Schizosaccharomyces pombe ppn1 Endopolyphosphatase [Q9C1W8]

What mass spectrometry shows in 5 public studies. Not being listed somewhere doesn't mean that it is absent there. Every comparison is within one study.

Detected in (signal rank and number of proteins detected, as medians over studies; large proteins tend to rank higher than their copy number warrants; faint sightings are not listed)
cultured cells; rank 1600 of 3000 (2 studies, 1400 to 1900)

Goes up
fission yeast p41-nmt1:slp1 cells grown in EMM; thiamine (3 h, slp1 repression) vs no thiamine (3 h): 1.5x (n=4)
Schizosaccharomyces pombe whole-cell lysates; phosphate-free medium for 4 h vs before starvation: 1.6x
Schizosaccharomyces pombe whole-cell lysates; phosphate-free medium for 8 h vs before starvation: 1.9x
Schizosaccharomyces pombe whole-cell lysates; phosphate-free medium for 12 h vs before starvation: 2x
Schizosaccharomyces pombe whole-cell lysates; phosphate-free medium for 24 h vs before starvation: 2.1x

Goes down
culture medium of Schizosaccharomyces pombe cells grown in defined synthetic medium for 12 h; phosphate starvation for 12 h vs phosphate-replete medium: 1.7x (n=3)